== Mus musculus Alpha-actinin-1 (Actn1) (entries 1 to 214 of 642) ==

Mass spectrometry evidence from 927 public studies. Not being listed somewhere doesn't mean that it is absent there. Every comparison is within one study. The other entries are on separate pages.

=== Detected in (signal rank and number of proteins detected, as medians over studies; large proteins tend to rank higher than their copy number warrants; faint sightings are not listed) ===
kidney glomerulus: rank 6 of 8800 (1 study)
pericytes: rank 12 of 5000 (1 study)
middle cerebral artery: rank 6 of 1100 (1 study)
small mesenteric artery: rank 8 of 1100 (1 study)
naive CD4+ T cells: rank 18 of 3500 (4 studies, 5 to 43)
iKras PDAC cells: rank 23 of 5100 (1 study)
superior mesenteric artery: rank 16 of 2400 (1 study)
glomeruli: rank 37 of 9700 (1 study)
spleen T cells: rank 22 of 3300 (1 study)
cortical astrocytes: rank 32 of 6500 (1 study)
E0771 cells: rank 32 of 6000 (1 study)
cortical thymic epithelial cells: rank 25 of 2900 (1 study)
podocytes: rank 36 of 5500 (2 studies, 25 to 47)
skin fibroblasts: rank 39 of 5400 (1 study)
colon (Mus musculus with Citrobacter rodentium): rank 37 of 4700 (1 study)
MutuDC cells: rank 45 of 6400 (1 study)
ML-1 cells: rank 47 of 7000 (1 study)
bEnd.3 cells: rank 48 of 5300 (2 studies, 11 to 86)
large intestine: rank 57 of 7300 (1 study)
pulmonary artery smooth muscle cells: rank 32 of 2200 (1 study)
lung neutrophils: rank 43 of 4000 (2 studies, 35 to 51)
lymph node fibroblastic reticular cells: rank 36 of 2800 (1 study)
aortic arch: rank 30 of 1700 (3 studies, 14 to 130)
lung fibroblasts: rank 62 of 7100 (1 study)
KP-1 cells: rank 45 of 3600 (1 study)
splenic red pulp macrophages: rank 60 of 6400 (1 study)
KPK cells: rank 46 of 3700 (1 study)
aorta: rank 40 of 2800 (6 studies, 20 to 99)
spinal cord neural stem cells: rank 57 of 5400 (1 study)
thoracic aorta: rank 54 of 4400 (2 studies, 26 to 81)
CLU177 cells: rank 53 of 4100 (1 study)
muscle satellite cells: rank 43 of 2700 (1 study)
aortic root: rank 41 of 2400 (1 study)
mesangial cells: rank 50 of 3500 (1 study)
splenic CD4+ T cells: rank 38 of 1700 (1 study)
stomach: rank 81 of 7700 (3 studies, 65 to 260)
reprogrammed hepatocytes: rank 58 of 3800 (1 study)
intestinal smooth muscle: rank 30 of 960 (1 study)
granulosa cells: rank 57 of 3200 (1 study)
CD4+ T cells: rank 80 of 6100 (9 studies, middle half 63 to 950)
tenocytes: rank 81 of 6200 (1 study)
cortico-hippocampal neurons: rank 68 of 3800 (1 study)
alveolar macrophages: rank 70 of 4000 (1 study)
embryonic fibroblasts: rank 77 of 4800 (26 studies, middle half 45 to 270)
circle of Willis: rank 70 of 4000 (1 study)
Hoxb8-derived neutrophils: rank 71 of 3900 (1 study)
activated CD4+ T cells: rank 78 of 4600 (2 studies, 69 to 87)
small cell lung cancer cells: rank 90 of 5700 (1 study)
cecum: rank 80 of 4200 (1 study)
thymus: rank 120 of 7800 (3 studies, 93 to 430)
bone marrow neutrophils: rank 81 of 3700 (4 studies, 48 to 340)
colon: rank 76 of 3300 (12 studies, middle half 48 to 95)
TtT/GF cells: rank 59 of 2000 (1 study)
fibroblasts: rank 110 of 6400 (2 studies, 16 to 200)
calvarial osteoblasts: rank 94 of 4800 (1 study)
naive CD8+ T cells: rank 95 of 4700 (2 studies, 32 to 160)
lung adenocarcinoma cells: rank 100 of 5500 (1 study)
spleen: rank 110 of 6100 (13 studies, middle half 53 to 140)
MPC3 cells: rank 70 of 2500 (1 study)
alveolar type 2 cells: rank 90 of 3700 (1 study)
LM3 cells: rank 110 of 5800 (1 study)
C2C12 cells: rank 120 of 6100 (2 studies, 38 to 200)
pancreatic cancer organoids: rank 110 of 5100 (1 study)
carotid artery: rank 28 of 300 (1 study)
MH22a cells: rank 130 of 6300 (1 study)
glomerulus: rank 110 of 4200 (5 studies, 17 to 220)
cerebral microvessels: rank 83 of 2300 (1 study)
cortex: rank 90 of 2500 (5 studies, 35 to 1500)
seminal vesicle: rank 44 of 560 (1 study)
osteoclasts: rank 110 of 3400 (1 study)
striatum: rank 140 of 4700 (11 studies, middle half 98 to 220)
cochlea: rank 77 of 1300 (1 study)
periodontal ligament: rank 48 of 500 (1 study)
NIH-3T3 cells: rank 140 of 4300 (9 studies, middle half 100 to 160)
caudate putamen: rank 84 of 1500 (1 study)
distal colon: rank 180 of 6000 (1 study)
medial prefrontal cortex: rank 110 of 2400 (1 study)
lung: rank 170 of 5000 (22 studies, middle half 140 to 270)
macrophages: rank 170 of 5500 (2 studies, 52 to 300)
forebrain: rank 160 of 4700 (2 studies, 130 to 190)
diaphragm: rank 190 of 6100 (1 study)
lung tumor-derived cells: rank 100 of 1800 (1 study)
Pfa1 cells: rank 160 of 4100 (1 study)
sublingual gland: rank 150 of 3900 (1 study)
synovial fluid: rank 110 of 2000 (1 study)
posterior presomitic mesoderm: rank 230 of 7400 (1 study)
primary myoblasts: rank 190 of 5000 (2 studies, 120 to 260)
blood myeloid cells: rank 210 of 6000 (1 study)
motor cortex: rank 120 of 2100 (1 study)
jejunum: rank 190 of 4500 (4 studies, 130 to 270)
3T3-L1 adipocytes: rank 150 of 3000 (1 study)
proximal colon: rank 220 of 5900 (1 study)
GT1-7 cells: rank 170 of 3700 (1 study)
hippocampal graft (Homo sapiens with Mus musculus): rank 250 of 7600 (1 study)
brain endothelial cells: rank 160 of 3100 (7 studies, 80 to 480)
prefrontal cortex: rank 220 of 5600 (4 studies, 110 to 3900)
intestinal organoids: rank 200 of 4600 (3 studies, 180 to 890)
pancreatic epithelial cells: rank 220 of 5400 (1 study)
intestine: rank 230 of 6000 (4 studies, 120 to 320)
C2C12 myoblasts: rank 120 of 1700 (1 study)
muscle stem cells: rank 240 of 5900 (2 studies, 220 to 250)
LLC cells: rank 230 of 5500 (1 study)
hepatoma cells: rank 300 of 8600 (1 study)
anterior presomitic mesoderm: rank 280 of 7500 (1 study)
pancreatic cancer cells: rank 270 of 7100 (1 study)
skeletal muscle fibers: rank 130 of 1500 (3 studies, 15 to 170)
T cells: rank 240 of 5100 (4 studies, 46 to 600)
bone marrow-derived dendritic cells: rank 190 of 2900 (2 studies, 140 to 230)
subcutaneous white adipose tissue: rank 270 of 5900 (2 studies, 160 to 380)
nucleus accumbens: rank 140 of 1700 (4 studies, 55 to 260)
lung tumor: rank 250 of 5000 (2 studies, 69 to 430)
cortical cultures (Mus musculus with Human alphaherpesvirus 1): rank 230 of 4100 (1 study)
cerebral cortex: rank 240 of 4400 (16 studies, middle half 100 to 400)
cortical cultures: rank 240 of 4200 (1 study)
somites: rank 320 of 7500 (1 study)
cultured microglia: rank 310 of 7000 (1 study)
C2C12 myotubes: rank 220 of 3700 (4 studies, 150 to 430)
B16-F10 cells: rank 320 of 7400 (1 study)
plantaris muscle: rank 64 of 300 (1 study)
hippocampus: rank 240 of 4100 (48 studies, middle half 180 to 520)
ovary: rank 310 of 6900 (2 studies, 130 to 490)
late 2-cell embryo: rank 270 of 5200 (2 studies, 190 to 360)
bone marrow: rank 250 of 4400 (4 studies, 79 to 410)
renal proximal tubule cells: rank 170 of 2000 (1 study)
dendritic cells: rank 90 of 560 (1 study)
MEF cells: rank 280 of 5100 (1 study)
flexor digitorum brevis muscle: rank 160 of 1700 (1 study)
epididymal white adipose tissue: rank 260 of 4600 (4 studies, 74 to 740)
mIMCD-3 cells: rank 280 of 5100 (2 studies, 100 to 450)
Pfa1 embryonic fibroblasts: rank 170 of 1900 (1 study)
late 1-cell embryo: rank 290 of 5200 (2 studies, 210 to 360)
hippocampal slice culture: rank 170 of 1800 (1 study)
brain: rank 300 of 5000 (45 studies, middle half 140 to 580)
glomerular endothelial cells: rank 280 of 4000 (1 study)
gonadal white adipocytes: rank 390 of 7600 (1 study)
kidney (Mus musculus with Mouse kidney parvovirus): rank 200 of 2100 (1 study)
activated splenocytes: rank 320 of 5000 (1 study)
head: rank 350 of 5800 (1 study)
tendon: rank 250 of 3000 (2 studies, 220 to 280)
submandibular gland: rank 290 of 3900 (1 study)
bone marrow-derived macrophages (Mus musculus with Mycobacterium avium): rank 220 of 2100 (1 study)
monocytic MDSCs: rank 200 of 1900 (1 study)
gonadal adipose tissue: rank 380 of 6400 (1 study)
Neuro-2a cells: rank 340 of 5200 (4 studies, 250 to 630)
kidney medullary cells: rank 310 of 4200 (1 study)
embryonic stem cells: rank 340 of 4900 (26 studies, middle half 270 to 510)
skin: rank 250 of 2600 (4 studies, 180 to 950)
extensor digitorum longus muscle: rank 190 of 1600 (1 study)
MII oocytes: rank 290 of 3800 (4 studies, 220 to 560)
cardiac outflow tract: rank 380 of 6200 (1 study)
hepatocellular carcinoma tumor: rank 170 of 1100 (1 study)
triceps brachii muscle: rank 220 of 2000 (1 study)
Paneth cells (Mus musculus with Salmonella enterica): rank 340 of 4600 (1 study)
AML12 cells: rank 320 of 4100 (3 studies, 79 to 1800)
prostate: rank 280 of 3100 (2 studies)
MIN6 cells: rank 380 of 5600 (2 studies, 160 to 610)
Hoxb8-derived macrophages: rank 370 of 5100 (2 studies, 74 to 660)
Paneth cells: rank 350 of 4600 (1 study)
small intestine: rank 370 of 5200 (3 studies, 110 to 390)
embryo: rank 380 of 5400 (2 studies, 340 to 430)
visceral adipose tissue: rank 410 of 6300 (2 studies, 250 to 580)
frontal cortex: rank 340 of 4200 (3 studies, 98 to 390)
forearm bone: rank 430 of 6400 (1 study)
colon epithelium (Mus musculus with Citrobacter rodentium): rank 430 of 6300 (1 study)
bone marrow-derived macrophages: rank 320 of 3600 (13 studies, middle half 220 to 610)
gastruloids: rank 380 of 5000 (1 study)
CT26 cells: rank 250 of 2100 (1 study)
bronchoalveolar lavage fluid: rank 140 of 690 (4 studies, 75 to 200)
intestinal crypt (Paneth cell-enriched): rank 180 of 1000 (1 study)
intestinal dendritic cells: rank 140 of 580 (1 study)
ventral mesencephalon: rank 220 of 1500 (1 study)
brain interstitial fluid: rank 130 of 510 (1 study)
retinal progenitor cells: rank 410 of 4700 (1 study)
skeletal muscle endothelial cells: rank 170 of 810 (1 study)
subcutaneous adipose tissue: rank 470 of 6200 (2 studies, 210 to 740)
ileum: rank 240 of 1600 (3 studies, 46 to 580)
forepaw: rank 350 of 3500 (1 study)
preosteoclasts: rank 450 of 5600 (1 study)
neural retina: rank 480 of 6200 (2 studies, 270 to 680)
abscess interface (Mus musculus with Staphylococcus aureus): rank 290 of 2200 (1 study)
lymph node T cells: rank 520 of 7000 (1 study)
Hoxb8 progenitor cells: rank 430 of 4800 (1 study)
embryo head: rank 530 of 7400 (1 study)
thalamus: rank 450 of 5200 (2 studies, 280 to 610)
mixed forebrain culture: rank 360 of 3300 (1 study)
hippocampal CA pyramidal cell layer: rank 380 of 3800 (1 study)
immortalized macrophages: rank 450 of 4900 (1 study)
colon epithelial cells: rank 440 of 4700 (5 studies, 83 to 590)
myeloid-derived suppressor cells: rank 120 of 340 (1 study)
pancreas: rank 540 of 7000 (3 studies, 480 to 590)
Y1 cells: rank 380 of 3400 (1 study)
lung endothelial cells: rank 200 of 900 (1 study)
lacrimal gland: rank 250 of 1500 (1 study)
N9 microglia: rank 530 of 6300 (1 study)
pelvis: rank 520 of 6100 (1 study)
spinal cord macrophages: rank 610 of 8400 (1 study)
colon secretory progenitor cells: rank 230 of 1100 (1 study)
B16 cells: rank 500 of 5600 (1 study)
blastocyst: rank 450 of 4300 (4 studies, 330 to 600)
lens: rank 380 of 3100 (2 studies, 240 to 520)
dentate gyrus granule cell layer: rank 420 of 3700 (1 study)
colon crypt stem cells: rank 280 of 1600 (1 study)
pluripotent stem cells: rank 580 of 7000 (1 study)
liver sinusoidal endothelial cells: rank 560 of 6500 (1 study)
Ba/F3 cells: rank 490 of 4900 (3 studies, 280 to 630)
right atrium: rank 520 of 5500 (2 studies, 500 to 550)
pancreatic islets: rank 540 of 5700 (6 studies, 190 to 710)
kidney abscess (Mus musculus with Staphylococcus aureus): rank 320 of 2100 (1 study)
Th2 cells: rank 610 of 7200 (2 studies, 370 to 840)
colon absorptive progenitor cells: rank 300 of 1600 (1 study)
femur: rank 440 of 3700 (2 studies, 430 to 460)
cecal submucosal edema: rank 340 of 2100 (1 study)
liver endothelial cells: rank 480 of 4100 (1 study)
colon enterocytes: rank 290 of 1500 (1 study)